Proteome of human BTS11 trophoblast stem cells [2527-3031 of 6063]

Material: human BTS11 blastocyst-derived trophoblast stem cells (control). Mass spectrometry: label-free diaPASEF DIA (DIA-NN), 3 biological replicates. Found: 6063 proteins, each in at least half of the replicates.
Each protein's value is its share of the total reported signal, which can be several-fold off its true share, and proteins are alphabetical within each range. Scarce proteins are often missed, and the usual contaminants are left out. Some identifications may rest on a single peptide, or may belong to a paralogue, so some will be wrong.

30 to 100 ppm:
AASS [Q9UDR5]; ACACB/ACACA [O00763]; ACYP1 [P07311]; ADAM9 [Q13443]; ADD1 [P35611]; AFG2A [Q8NB90]; AIP [O00170]; AKAP8 [O43823]; AKAP8L [Q9ULX6]; AKT1/AKT2/AKT3 [P31749]; ALDH6A1 [Q02252]; ALG1 [Q9BT22]; ALG2 [Q9H553]; ALG5 [Q9Y673]; ALPL [P05186]; ANK1 [P16157]; ANKFY1 [Q9P2R3]; ANO10 [Q9NW15]; AP1S2/AP1S1 [P56377]; AP3S1 [Q92572]; APLP2 [Q06481]; ARHGAP28 [Q9P2N2]; ARHGEF7 [Q14155]; ARID1A [O14497]; ARID3B [Q8IVW6]; ARMC1 [Q9NVT9].
ARMC6 [Q6NXE6]; ASCC1 [Q8N9N2]; ASCC2 [Q9H1I8]; ASH2L [Q9UBL3]; ATG16L1 [Q676U5]; ATG3 [Q9NT62]; ATL2 [Q8NHH9]; ATP6V0A1 [Q93050]; ATP6V0C [P27449]; ATXN2 [Q99700]; B4GALT1 [P15291]; BAIAP2L1 [Q9UHR4]; BAK1 [Q16611]; BCAM [P50895]; BCKDHA [P12694]; BPNT2 [Q9NX62]; BRCC3 [P46736]; BRD4/BRD2/BRD3 [O60885]; BUD23 [O43709]; BYSL [Q13895]; C1orf174 [Q8IYL3]; CAPN6 [Q9Y6Q1]; CARMIL1 [Q5VZK9]; CASK [O14936]; CAVIN1 [Q6NZI2]; CBL/CBLB [P22681].
CCDC43 [Q96MW1]; CCNE1 [P24864]; CCS [O14618]; CD55 [P08174]; CD74 [P04233]; CDC34 [P49427]; CDCP1 [Q9H5V8]; CDK7 [P50613]; CEBPZ [Q03701]; CEMIP2 [Q9UHN6]; CERS5 [Q8N5B7]; CHD1/CHD2/CHD9/… [O14646]; CHEK2 [O96017]; CHLSN [Q9BRJ6]; CHMP2B [Q9UQN3]; CHMP4A [Q9BY43]; CHMP6 [Q96FZ7]; CHRAC1 [Q9NRG0]; CIAO1 [O76071]; CIRBP [Q14011]; CISD2 [Q8N5K1]; CKS1B [P61024]; CLASP2 [O75122]; CLCC1 [Q96S66]; CLIP1 [P30622]; CLP1 [Q92989].
CMC2 [Q9NRP2]; COA7 [Q96BR5]; COMMD6 [Q7Z4G1]; COPS8 [Q99627]; COX17 [Q14061]; CPSF2 [Q9P2I0]; CPT2 [P23786]; CRAT [P43155]; CROT [Q9UKG9]; CSF2RA [P15509]; CSTF2 [P33240]; CTBP1 [Q13363]; CUL5 [Q93034]; CUSTOS [Q96C57]; CWC15 [Q9P013]; CWF19L1 [Q69YN2]; CYBC1 [Q9BQA9]; CYP2S1 [Q96SQ9]; CYSTM1 [Q9H1C7]; DARS2 [Q6PI48]; DBR1 [Q9UK59]; DCUN1D1 [Q96GG9]; DCUN1D4/DCUN1D5 [Q92564]; DDA1 [Q9BW61]; DDI2 [Q5TDH0]; DDX54 [Q8TDD1].
DHODH [Q02127]; DHRS1 [Q96LJ7]; DHRS7B [Q6IAN0]; DHX29 [Q7Z478]; DIS3L2 [Q8IYB7]; DNAAF5 [Q86Y56]; DNAJC2 [Q99543]; DOCK11/DOCK10/DOCK9 [Q5JSL3]; DOCK7 [Q96N67]; DPH5 [Q9H2P9]; DUS3L [Q96G46]; EEA1 [Q15075]; EED [O75530]; EIF1AY [O14602]; EIF2AK4 [Q9P2K8]; EIF2B2 [P49770]; ELP3 [Q9H9T3]; EMC3 [Q9P0I2]; EMC6 [Q9BV81]; ENDOD1 [O94919]; ENOPH1 [Q9UHY7]; EPB41L2/EPB41L1/EPB41L3 [O43491]; EPB41L3 [Q9Y2J2]; EPN1 [Q9Y6I3]; EPS15 [P42566]; ERC2/ERC1 [O15083].
ESRP2 [Q9H6T0]; EXOC1 [Q9NV70]; EXOC2 [Q96KP1]; EXOC3 [O60645]; EXOSC1 [Q9Y3B2]; EXOSC2 [Q13868]; EXOSC3 [Q9NQT5]; EXOSC6 [Q5RKV6]; EXOSC8 [Q96B26]; EYA3 [Q99504]; FAF2 [Q96CS3]; FAM83H [Q6ZRV2]; FANCI [Q9NVI1]; FASTKD2 [Q9NYY8]; FASTKD5 [Q7L8L6]; FBLN2 [P98095]; FBN2 [P35556]; FBXO2 [Q9UK22]; FHIP2A [Q5W0V3]; FLOT2 [Q14254]; FLVCR2 [Q9UPI3]; FOXK1 [P85037]; FSTL1 [Q12841]; FUCA2 [Q9BTY2]; FXR2 [P51116]; GABARAP [O95166].
GALK1 [P51570]; GATAD2A [Q86YP4]; GCLC [P48506]; GEMIN4 [P57678]; GGA3/GGA2/GGA1 [Q9NZ52]; GLYR1 [Q49A26]; GNA11 [P29992]; GNA13 [Q14344]; GOLGA2 [Q08379]; GOLGB1 [Q14789]; GOLM2 [Q6P4E1]; GPAA1 [O43292]; GPKOW [Q92917]; GPR107 [Q5VW38]; GSPT2 [Q8IYD1]; GTF2A2 [P52657]; GTF2B [Q00403]; GTF2F2 [P13984]; GTF3C3 [Q9Y5Q9]; GTF3C5 [Q9Y5Q8]; GTPBP10 [A4D1E9]; H1-10 [Q92522]; H1-2 [P16403]; H2AC11/H2AC7/H2AC20/… [P0C0S8]; HACD2 [Q6Y1H2]; HAX1 [O00165].
HBS1L [Q9Y450]; HDHD3 [Q9BSH5]; HERC4 [Q5GLZ8]; HPF1 [Q9NWY4]; HS1BP3 [Q53T59]; HTATSF1 [O43719]; IFI30 [P13284]; IFT27 [Q9BW83]; IK [Q13123]; IKBIP [Q70UQ0]; INA [Q16352]; IRF3 [Q14653]; ITGAV [P06756]; ITPA [Q9BY32]; ITPK1 [Q13572]; KANK4 [Q5T7N3]; KCTD12 [Q96CX2]; KGD4 [P82909]; KIF2C [Q99661]; KIFBP [Q96EK5]; KPNA7 [A9QM74]; KRAS [P01116]; LARP4B [Q92615]; LARP7 [Q4G0J3]; LIG3 [P49916]; LLPH [Q9BRT6].
LMAN2L [Q9H0V9]; LSM1 [O15116]; LSM14A [Q8ND56]; LSM2 [Q9Y333]; LUZP1 [Q86V48]; LYPLAL1 [Q5VWZ2]; MAN2A2/MAN2A1 [P49641]; MAP1S [Q66K74]; MAP2K7 [O14733]; MAP4K4/MINK1/TNIK [O95819]; MAP7 [Q14244]; MAPK9 [P45984]; MAPKAPK2/PRKX/MAPKAPK3/… [P49137]; MARK3/MARK2/MARK4/… [P27448]; MAVS [Q7Z434]; MCMBP [Q9BTE3]; MECR [Q9BV79]; MEMO1 [Q9Y316]; MFSD10 [Q14728]; MGAT1 [P26572]; MGST2 [Q99735]; MICAL2 [O94851]; MICALL1 [Q8N3F8]; MIEN1 [Q9BRT3]; MKI67 [P46013]; MLF2 [Q15773].
MMGT1 [Q8N4V1]; MON2 [Q7Z3U7]; MOV10 [Q9HCE1]; MPDU1 [O75352]; MPI [P34949]; MPP7 [Q5T2T1]; MPRIP [Q6WCQ1]; MRE11 [P49959]; MRPL10 [Q7Z7H8]; MRPL13 [Q9BYD1]; MRPL14 [Q6P1L8]; MRPL15 [Q9P015]; MRPL51 [Q4U2R6]; MRPS12 [O15235]; MRPS21 [P82921]; MRPS35 [P82673]; MRPS9 [P82933]; MRRF [Q96E11]; MSI2 [Q96DH6]; MT-CYB [P00156]; MT-ND3 [P03897]; MTDH [Q86UE4]; MTX1 [Q13505]; MYO18A [Q92614]; NAA35 [Q5VZE5]; NADSYN1 [Q6IA69].
NAT14 [Q8WUY8]; NBN [O60934]; NCAPG [Q9BPX3]; NCAPH [Q15003]; NDN [Q99608]; NDUFA12 [Q9UI09]; NDUFAB1 [O14561]; NECAP2 [Q9NVZ3]; NECTIN1 [Q15223]; NEK9 [Q8TD19]; NELFE [P18615]; NEU1 [Q99519]; NFKB2 [Q00653]; NFYC [Q13952]; NHLRC2 [Q8NBF2]; NOL10 [Q9BSC4]; NOL11 [Q9H8H0]; NOP14 [P78316]; NOP16 [Q9Y3C1]; NT5DC1 [Q5TFE4]; NUBP2 [Q9Y5Y2]; NUDT10/NUDT11/NUDT4/… [Q8NFP7]; NUDT4/NUDT4B [Q9NZJ9]; NUP58 [Q9BVL2]; NUP62 [P37198]; NXF1 [Q9UBU9].
OCLN [Q16625]; OGFOD1 [Q8N543]; OPA3 [Q9H6K4]; ORC5 [O43913]; OSTC [Q9NRP0]; OXA1L [Q15070]; PACSIN1/PACSIN2 [Q9BY11]; PAF1 [Q8N7H5]; PAK1 [Q13153]; PAK1IP1 [Q9NWT1]; PAM16 [Q9Y3D7]; PAWR [Q96IZ0]; PAXX [Q9BUH6]; PCCB [P05166]; PDHX [O00330]; PDLIM7 [Q9NR12]; PDS5B [Q9NTI5]; PEX14 [O75381]; PFKFB4 [Q16877]; PGGT1B [P53609]; PHF6 [Q8IWS0]; PHPT1 [Q9NRX4]; PI4KA [P42356]; PIGT [Q969N2]; PIGU [Q9H490]; PIK3C2A [O00443].
PISD [Q9UG56]; PITHD1 [Q9GZP4]; PKN2 [Q16513]; PLCB3 [Q01970]; PLGRKT [Q9HBL7]; PLIN2 [Q99541]; PLOD2 [O00469]; PLRG1 [O43660]; PNO1 [Q9NRX1]; POFUT2 [Q9Y2G5]; POLD2 [P49005]; POLR2A [P24928]; PPFIBP1 [Q86W92]; PPIL3 [Q9H2H8]; PPP1R2/PPP1R2B [P41236]; PPP2R5B/PPP2R5E [Q15173]; PPP3R1 [P63098]; PPP4R3A [Q6IN85]; PRKCB/PRKCA/PRKCQ/… [P05771]; PRKRA [O75569]; PROCR [Q9UNN8]; PRPS1L1/PRPS1 [P21108]; PSEN1/PSEN2 [P49768]; PSPH [P78330]; PSTPIP2 [Q9H939]; PTGES2 [Q9H7Z7].
PTP4A1 [Q93096]; PTP4A2/PTP4A1 [Q12974]; PTPN23 [Q9H3S7]; PTS [Q03393]; PURA [Q00577]; PVR [P15151]; PWP1 [Q13610]; PWP2 [Q15269]; PXDN [Q92626]; PXN [P49023]; QRICH1 [Q2TAL8]; QTRT1 [Q9BXR0]; RAB12 [Q6IQ22]; RAB27A [P51159]; RAB33B [Q9H082]; RAB3GAP1 [Q15042]; RAB4A [P20338]; RAB8B [Q92930]; RAF1/ARAF/BRAF [P04049]; RAI14 [Q9P0K7]; RAMAC/RAMACL [Q9BTL3]; RAP1GDS1 [P52306]; RAP2B [P61225]; RAVER1 [Q8IY67]; RBBP5 [Q15291]; RBM10 [P98175].
RBM24/RBM38 [Q9BX46]; RBM4 [Q9BWF3]; RBM7 [Q9Y580]; RCOR1 [Q9UKL0]; RCOR3/RCOR1 [Q9P2K3]; RHOF [Q9HBH0]; RHOT2 [Q8IXI1]; RMDN1 [Q96DB5]; RMDN3 [Q96TC7]; RMND1 [Q9NWS8]; ROCK1 [Q13464]; RPS6KA1 [Q15418]; RPS6KA5/RPS6KA4 [O75582]; RRP1 [P56182]; RRS1 [Q15050]; RTCA [O00442]; RUFY3/RUFY2/RUFY1 [Q7L099]; S100A16 [Q96FQ6]; SARS2 [Q9NP81]; SBNO1 [A3KN83]; SCAMP3 [O14828]; SCARB1 [Q8WTV0]; SCRN1 [Q12765]; SCYL2 [Q6P3W7]; SDF4 [Q9BRK5]; SEC16A [O15027].
SEMA4B [Q9NPR2]; SEPTIN10 [Q9P0V9]; SEPTIN8 [Q92599]; SF3B4 [Q15427]; SF3B6 [Q9Y3B4]; SGPL1 [O95470]; SGPP1 [Q9BX95]; SIL1 [Q9H173]; SIN3A [Q96ST3]; SIPA1 [Q96FS4]; SKP2 [Q13309]; SLC12A2 [P55011]; SLC17A5 [Q9NRA2]; SLC20A2 [Q08357]; SLC25A18/SLC25A22 [Q9H1K4]; SLC27A4 [Q6P1M0]; SLC35F6 [Q8N357]; SLC38A1 [Q9H2H9]; SLC39A14 [Q15043]; SLC9A1 [P19634]; SMARCE1 [Q969G3]; SMNDC1 [O75940]; SMPD4 [Q9NXE4]; SMYD5 [Q6GMV2]; SNF8 [Q96H20]; SNX9 [Q9Y5X1].
SP6 [Q3SY56]; SPAG5 [Q96R06]; SPAG7 [O75391]; SPART [Q8N0X7]; SPTLC2 [O15270]; SRP19 [P09132]; SRPK2/SRPK1/SRPK3 [P78362]; STAT3 [P40763]; STK25/STK26/STK24 [O00506]; STRIP1/STRIP2 [Q5VSL9]; STRN3 [Q13033]; STUB1 [Q9UNE7]; STX12 [Q86Y82]; STXBP3 [O00186]; SUOX [P51687]; SUPT4H1 [P63272]; SUPT6H [Q7KZ85]; SUSD2 [Q9UGT4]; SYMPK [Q92797]; SYNJ2BP [P57105]; TATDN1 [Q6P1N9]; TBC1D15 [Q8TC07]; TBL1X/TBL1Y/TBL1XR1 [O60907]; TCP11L2 [Q8N4U5]; TDRP [Q86YL5]; TELO2 [Q9Y4R8].
TEX264 [Q9Y6I9]; TFAP2C [Q92754]; TGOLN2 [O43493]; THOC2 [Q8NI27]; THOC6 [Q86W42]; THUMPD3 [Q9BV44]; THYN1 [Q9P016]; TIMM22 [Q9Y584]; TK1 [P04183]; TLE1/TLE2/TLE3/… [Q04724]; TM7SF3 [Q9NS93]; TMEM126A [Q9H061]; TMSB10 [P63313]; TNS2/TNS3/TNS1 [Q63HR2]; TOR1AIP1 [Q5JTV8]; TOR1B [O14657]; TP53I3 [Q53FA7]; TP53RK [Q96S44]; TRAF2 [Q12933]; TRAPPC1 [Q9Y5R8]; TRAPPC2L [Q9UL33]; TRIM25 [Q14258]; TRIM33 [Q9UPN9]; TTC9C [Q8N5M4]; TWF2 [Q6IBS0]; TXNDC9 [O14530].
TXNL4A [P83876]; UAP1 [Q16222]; UBAP2 [Q5T6F2]; UBE2D1/UBE2D4 [P51668]; UBE2G1 [P62253]; UBE2H [P62256]; UBE2S [Q16763]; UBE2T [Q9NPD8]; UBE4B [O95155]; UBR7 [Q8N806]; UQCRH [P07919]; USP4/USP15 [Q13107]; USP47 [Q96K76]; UTP15 [Q8TED0]; UTP18 [Q9Y5J1]; UTP20 [O75691]; UXS1 [Q8NBZ7]; VAMP7 [P51809]; VAV2 [P52735]; VHL [P40337]; VPS18 [Q9P253]; VPS33B [Q9H267]; WDFY1 [Q8IWB7]; WDR26 [Q9H7D7]; WDR3 [Q9UNX4]; WDR5 [P61964].
WNK1 [Q9H4A3]; XRCC1 [P18887]; YIF1B [Q5BJH7]; YIPF4 [Q9BSR8]; YIPF5 [Q969M3]; ZC3H14 [Q6PJT7]; ZFAND6 [Q6FIF0]; ZNF326 [Q5BKZ1]; ZNF593 [O00488]; ZNF622 [Q969S3]; ZPR1 [O75312].